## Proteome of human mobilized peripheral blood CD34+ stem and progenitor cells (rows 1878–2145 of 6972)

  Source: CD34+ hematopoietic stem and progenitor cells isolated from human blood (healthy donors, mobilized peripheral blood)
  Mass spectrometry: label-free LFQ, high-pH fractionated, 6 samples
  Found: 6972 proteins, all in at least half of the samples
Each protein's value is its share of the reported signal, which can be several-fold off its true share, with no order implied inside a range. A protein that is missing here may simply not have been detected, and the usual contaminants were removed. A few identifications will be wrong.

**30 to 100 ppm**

| Gene | Description |
| --- | --- |
| ACE | Angiotensin-converting enzyme |
| ACSL4 | Long-chain-fatty-acid--CoA ligase 4 |
| AGAP2 | Arf-GAP with GTPase, ANK repeat and PH domain-containing protein 2 |
| AKAP8 | A-kinase anchor protein 8 |
| ALAD | Delta-aminolevulinic acid dehydratase |
| ALDH7A1 | Alpha-aminoadipic semialdehyde dehydrogenase |
| ARFIP1 | Arfaptin-1 |
| ARGLU1 | Arginine and glutamate-rich protein 1 |
| ARHGEF7 | Rho guanine nucleotide exchange factor 7 |
| ARID2 | AT-rich interactive domain-containing protein 2 |
| ARL6IP5 | PRA1 family protein 3 |
| ARL8B | ADP-ribosylation factor-like protein 8B |
| ARPC5L | Actin-related protein 2/3 complex subunit 5-like protein |
| ASPH | Aspartyl/asparaginyl beta-hydroxylase |
| ATG3 | Ubiquitin-like-conjugating enzyme ATG3 |
| ATOX1 | Copper transport protein ATOX1 |
| ATP6V1H | V-type proton ATPase subunit H |
| BCAS2 | Pre-mRNA-splicing factor SPF27 |
| BDH2 | Dehydrogenase/reductase SDR family member 6 |
| BRCC3 | Lys-63-specific deubiquitinase BRCC36 |
| CAMK2G | Calcium/calmodulin-dependent protein kinase type II subunit gamma |
| CASP2 | Caspase-2 |
| CCDC86 | Coiled-coil domain-containing protein 86 |
| CCDC93 | Coiled-coil domain-containing protein 93 |
| CCS | Copper chaperone for superoxide dismutase |
| CENPV | Centromere protein V |
| CHCHD2/CHCHD2P9 | Coiled-coil-helix-coiled-coil-helix domain-containing protein 2 |
| CHD3 | Chromodomain-helicase-DNA-binding protein 3 |
| CHID1 | Chitinase domain-containing protein 1 |
| CHMP4A | Charged multivesicular body protein 4a |
| CLASP2 | CLIP-associating protein 2 |
| CLC | Galectin-10 |
| CMTR1 | Cap-specific mRNA (nucleoside-2'-O-)-methyltransferase 1 |
| CNTRL | Centriolin |
| COASY | Bifunctional coenzyme A synthase |
| COPS5 | COP9 signalosome complex subunit 5 |
| COPZ1 | Coatomer subunit zeta-1 |
| COX7A2 | Cytochrome c oxidase subunit 7A2, mitochondrial |
| CRAT | Carnitine O-acetyltransferase |
| CRBN | Protein cereblon |
| CRNKL1 | Crooked neck-like protein 1 |
| CRYBG1 | Beta/gamma crystallin domain-containing protein 1 |
| CRYL1 | Lambda-crystallin homolog |
| CSTF1 | Cleavage stimulation factor subunit 1 |
| CTDP1 | RNA polymerase II subunit A C-terminal domain phosphatase |
| CTNND1 | Catenin delta-1 |
| CTPS2 | CTP synthase 2 |
| CUTC | Copper homeostasis protein cutC homolog |
| DCAF1 | DDB1- and CUL4-associated factor 1 |
| DCTPP1 | dCTP pyrophosphatase 1 |
| DDT/DDTL | D-dopachrome decarboxylase |
| DHX30 | ATP-dependent RNA helicase DHX30 |
| DIABLO | Diablo IAP-binding mitochondrial protein |
| DNAJB11 | DnaJ homolog subfamily B member 11 |
| DOCK10 | Dedicator of cytokinesis protein 10 |
| DUS3L | tRNA-dihydrouridine(47) synthase [NAD(P)(+)]-like |
| DUSP3 | Dual specificity protein phosphatase 3 |
| ECI2 | Enoyl-CoA delta isomerase 2 |
| EIF2B4 | Translation initiation factor eIF2B subunit delta |
| ELP1 | Elongator complex protein 1 |
| EMD | Emerin |
| EMG1 | Ribosomal RNA small subunit methyltransferase NEP1 |
| ETV6 | Transcription factor ETV6 |
| EXOC1 | Exocyst complex component 1 |
| EXOC2 | Exocyst complex component 2 |
| EXOC5 | Exocyst complex component 5 |
| EXOSC5 | Exosome complex component RRP46 |
| FAHD1 | Oxaloacetate tautomerase FAHD1, mitochondrial |
| FAM114A2 | Protein FAM114A2 |
| FAM136A | Protein FAM136A |
| FDXR | NADPH:adrenodoxin oxidoreductase, mitochondrial |
| FES | Tyrosine-protein kinase Fes/Fps |
| FGD3 | FYVE, RhoGEF and PH domain-containing protein 3 |
| FHOD1 | FH1/FH2 domain-containing protein 1 |
| FOXK1 | Forkhead box protein K1 |
| FOXP1 | Forkhead box protein P1 |
| FRG1 | Protein FRG1 |
| GAK | Cyclin-G-associated kinase |
| GAR1 | H/ACA ribonucleoprotein complex subunit 1 |
| GBP1 | Guanylate-binding protein 1 |
| GBP2 | Guanylate-binding protein 2 |
| GBP4 | Guanylate-binding protein 4 |
| GCLC | Glutamate--cysteine ligase catalytic subunit |
| GFM1 | Elongation factor G, mitochondrial |
| GLUL | Glutamine synthetase |
| GMIP | GEM-interacting protein |
| GOLGA2 | Golgin subfamily A member 2 |
| GOLGA4 | Golgin subfamily A member 4 |
| GPSM1 | G-protein-signaling modulator 1 |
| GSDMD | Gasdermin-D |
| GYG1 | Glycogenin-1 |
| HAGH | Hydroxyacylglutathione hydrolase, mitochondrial |
| HBS1L | HBS1-like protein |
| HEXA | Beta-hexosaminidase subunit alpha |
| HIP1 | Huntingtin-interacting protein 1 |
| HK2 | Hexokinase-2 |
| HLA-DPB1 | HLA class II histocompatibility antigen, DP beta 1 chain |
| HSD17B11 | Estradiol 17-beta-dehydrogenase 11 |
| INTS13 | Integrator complex subunit 13 |
| IPO7 | Importin-7 |
| ISOC1 | Isochorismatase domain-containing protein 1 |
| ITGAL | Integrin alpha-L |
| ITPR1 | Inositol 1,4,5-trisphosphate-gated calcium channel ITPR1 |
| KGD4 | Alpha-ketoglutarate dehydrogenase component 4 |
| KRR1 | KRR1 small subunit processome component homolog |
| KYAT3 | Kynurenine--oxoglutarate transaminase 3 |
| LAMTOR5 | Ragulator complex protein LAMTOR5 |
| LIMA1 | LIM domain and actin-binding protein 1 |
| LIMD2 | LIM domain-containing protein 2 |
| LRCH4 | Leucine-rich repeat and calponin homology domain-containing protein 4 |
| LRPAP1 | Alpha-2-macroglobulin receptor-associated protein |
| LRRC40 | Leucine-rich repeat-containing protein 40 |
| LSM3 | U6 snRNA-associated Sm-like protein LSm3 |
| LSM4 | U6 snRNA-associated Sm-like protein LSm4 |
| LY75 | Lymphocyte antigen 75 |
| LYPLA2 | Acyl-protein thioesterase 2 |
| MAP7 | Ensconsin |
| MAPKAPK2 | MAP kinase-activated protein kinase 2 |
| MARK2 | Serine/threonine-protein kinase MARK2 |
| MAX | Protein max |
| MED23 | Mediator of RNA polymerase II transcription subunit 23 |
| MEMO1 | Protein MEMO1 |
| MEPCE | 7SK snRNA methylphosphate capping enzyme |
| MIA3 | Transport and Golgi organization protein 1 homolog |
| MLEC | Malectin |
| MOB1A | MOB kinase activator 1A |
| MRPS31 | Small ribosomal subunit protein mS31 |
| MSRB3 | Methionine-R-sulfoxide reductase B3 |
| MTOR | Serine/threonine-protein kinase mTOR |
| MYCBP | c-Myc-binding protein |
| NBAS | NBAS subunit of NRZ tethering complex |
| NCOR2 | Nuclear receptor corepressor 2 |
| NDC80 | Kinetochore protein NDC80 homolog |
| NDUFA4 | Cytochrome c oxidase subunit NDUFA4 |
| NDUFA9 | NADH dehydrogenase [ubiquinone] 1 alpha subcomplex subunit 9, mitochondrial |
| NDUFB4 | NADH dehydrogenase [ubiquinone] 1 beta subcomplex subunit 4 |
| NDUFS8 | NADH dehydrogenase [ubiquinone] iron-sulfur protein 8, mitochondrial |
| NIFK | MKI67 FHA domain-interacting nucleolar phosphoprotein |
| NOL6 | Nucleolar protein 6 |
| NOP14 | Nucleolar protein 14 |
| NRBP1 | Nuclear receptor-binding protein |
| NUBP1 | Cytosolic Fe-S cluster assembly factor NUBP1 |
| NUDCD1 | NudC domain-containing protein 1 |
| NUDCD2 | NudC domain-containing protein 2 |
| OGA | Protein O-GlcNAcase |
| OSBPL8 | Oxysterol-binding protein-related protein 8 |
| PACS1 | Phosphofurin acidic cluster sorting protein 1 |
| PARN | Poly(A)-specific ribonuclease PARN |
| PARP14 | Protein mono-ADP-ribosyltransferase PARP14 |
| PBDC1 | Protein PBDC1 |
| PCCB | Propionyl-CoA carboxylase beta chain, mitochondrial |
| PCM1 | Pericentriolar material 1 protein |
| PCYT1A | Choline-phosphate cytidylyltransferase A |
| PDE12 | 2',5'-phosphodiesterase 12 |
| PDIA5 | Protein disulfide-isomerase A5 |
| PDXK | Pyridoxal kinase |
| PEA15 | Astrocytic phosphoprotein PEA-15 |
| PELP1 | Proline-, glutamic acid- and leucine-rich protein 1 |
| PFDN5 | Prefoldin subunit 5 |
| PLEKHO2 | Pleckstrin homology domain-containing family O member 2 |
| PLRG1 | Pleiotropic regulator 1 |
| PMVK | Phosphomevalonate kinase |
| PNKP | Bifunctional polynucleotide phosphatase/kinase |
| POLD2 | DNA polymerase delta subunit 2 |
| POLR1B | DNA-directed RNA polymerase I subunit RPA2 |
| POLR1C | DNA-directed RNA polymerases I and III subunit RPAC1 |
| POLR1G | DNA-directed RNA polymerase I subunit RPA34 |
| POLR2E | DNA-directed RNA polymerases I, II, and III subunit RPABC1 |
| POLR2H | DNA-directed RNA polymerases I, II, and III subunit RPABC3 |
| POLR3A | DNA-directed RNA polymerase III subunit RPC1 |
| PPIL1 | Peptidyl-prolyl cis-trans isomerase-like 1 |
| PPIL3 | Peptidyl-prolyl cis-trans isomerase-like 3 |
| PPM1A | Protein phosphatase 1A |
| PPP1R10 | Serine/threonine-protein phosphatase 1 regulatory subunit 10 |
| PPP4R2 | Serine/threonine-protein phosphatase 4 regulatory subunit 2 |
| PPP4R3A | Serine/threonine-protein phosphatase 4 regulatory subunit 3A |
| PRKACA | cAMP-dependent protein kinase catalytic subunit alpha |
| PRKRA | Interferon-inducible double-stranded RNA-dependent protein kinase activator A |
| PSMB7 | Proteasome subunit beta type-7 |
| PSMD14 | 26S proteasome non-ATPase regulatory subunit 14 |
| PSTPIP2 | Proline-serine-threonine phosphatase-interacting protein 2 |
| PTER | N-acetyltaurine hydrolase |
| PTGS1 | Prostaglandin G/H synthase 1 |
| PUS1 | Pseudouridylate synthase 1 homolog |
| PUS7 | Pseudouridylate synthase 7 homolog |
| PWP2 | Periodic tryptophan protein 2 homolog |
| RAB3GAP2 | Rab3 GTPase-activating protein non-catalytic subunit |
| RABEP1 | Rab GTPase-binding effector protein 1 |
| RAC1 | Ras-related C3 botulinum toxin substrate 1 |
| RALA | Ras-related protein Ral-A |
| RASSF2 | Ras association domain-containing protein 2 |
| RBBP6 | E3 ubiquitin-protein ligase RBBP6 |
| RBM34 | RNA-binding protein 34 |
| RELA | Transcription factor p65 |
| REPIN1 | DNA-binding protein REPIN1 |
| REXO2 | Oligoribonuclease, mitochondrial |
| RFC2 | Replication factor C subunit 2 |
| RNF214 | RING finger protein 214 |
| RPAP3 | RNA polymerase II-associated protein 3 |
| RPE | Ribulose-phosphate 3-epimerase |
| RRP1 | Ribosomal RNA processing protein 1 homolog A |
| RRS1 | Ribosome biogenesis regulatory protein homolog |
| RUNX1 | Runt-related transcription factor 1 |
| SARS2 | Serine--tRNA ligase, mitochondrial |
| SBDS | Ribosome maturation protein SBDS |
| SCAF4 | SR-related and CTD-associated factor 4 |
| SCLY | Selenocysteine lyase |
| SCRIB | Protein scribble homolog |
| SCRN2 | Secernin-2 |
| SEC23B | Protein transport protein Sec23B |
| SEH1L | Nucleoporin SEH1 |
| SERPINB8 | Serpin B8 |
| SHMT1 | Serine hydroxymethyltransferase, cytosolic |
| SHTN1 | Shootin-1 |
| SKIC2 | Superkiller complex protein 2 |
| SMARCA4 | SWI/SNF-related matrix-associated actin-dependent regulator of chromatin subfamily A member 4 |
| SMIM24 | Small integral membrane protein 24 |
| SNRPC | U1 small nuclear ribonucleoprotein C |
| SPCS2 | Signal peptidase complex subunit 2 |
| SPEN | Msx2-interacting protein |
| STXBP3 | Syntaxin-binding protein 3 |
| SUMO3 | Small ubiquitin-related modifier 3 |
| TACC3 | Transforming acidic coiled-coil-containing protein 3 |
| TAP2 | Antigen peptide transporter 2 |
| TASOR | Protein TASOR |
| TATDN1 | Deoxyribonuclease TATDN1 |
| TBCD | Tubulin-specific chaperone D |
| TECR | Very-long-chain enoyl-CoA reductase |
| TFG | Protein TFG |
| TFRC | Transferrin receptor protein 1 |
| THOC5 | THO complex subunit 5 |
| TIMM50 | Mitochondrial import inner membrane translocase subunit TIM50 |
| TIMM8A | Mitochondrial import inner membrane translocase subunit Tim8 A |
| TMT1A | Thiol S-methyltransferase TMT1A |
| TNS3 | Tensin-3 |
| TOMM34 | Mitochondrial import receptor subunit TOM34 |
| TOP2A | DNA topoisomerase 2-alpha |
| TRA2A | Transformer-2 protein homolog alpha |
| TRAF3IP3 | TRAF3-interacting JNK-activating modulator |
| TRIM21 | E3 ubiquitin-protein ligase TRIM21 |
| TRIM22 | E3 ubiquitin-protein ligase TRIM22 |
| TRIP6 | Thyroid receptor-interacting protein 6 |
| TRMT6 | tRNA (adenine(58)-N(1))-methyltransferase non-catalytic subunit TRM6 |
| TSR1 | Pre-rRNA-processing protein TSR1 homolog |
| TUBB4A | Tubulin beta-4A chain |
| TXLNA | Alpha-taxilin |
| UBA5 | Ubiquitin-like modifier-activating enzyme 5 |
| UBE2D3 | Ubiquitin-conjugating enzyme E2 D3 |
| UBE3A | Ubiquitin-protein ligase E3A |
| UBR7 | Putative E3 ubiquitin-protein ligase UBR7 |
| UCHL5 | Ubiquitin carboxyl-terminal hydrolase isozyme L5 |
| UFD1 | Ubiquitin recognition factor in ER-associated degradation protein 1 |
| UTP20 | Small subunit processome component 20 homolog |
| VAPB | Vesicle-associated membrane protein-associated protein B/C |
| VPS16 | Vacuolar protein sorting-associated protein 16 homolog |
| WDFY1 | WD repeat and FYVE domain-containing protein 1 |
| WDHD1 | WD repeat and HMG-box DNA-binding protein 1 |
| WDR37 | WD repeat-containing protein 37 |
| XPO5 | Exportin-5 |
| YME1L1 | ATP-dependent zinc metalloprotease YME1L1 |
| YTHDC1 | YTH domain-containing protein 1 |
| ZC3H15 | Zinc finger CCCH domain-containing protein 15 |
| ZCCHC8 | Zinc finger CCHC domain-containing protein 8 |
| ZMAT2 | Zinc finger matrin-type protein 2 |
| ZMYND8 | MYND-type zinc finger-containing chromatin reader ZMYND8 |
| ZNF207 | BUB3-interacting and GLEBS motif-containing protein ZNF207 |
| ZRANB2 | Zinc finger Ran-binding domain-containing protein 2 |
| ZW10 | Centromere/kinetochore protein zw10 homolog |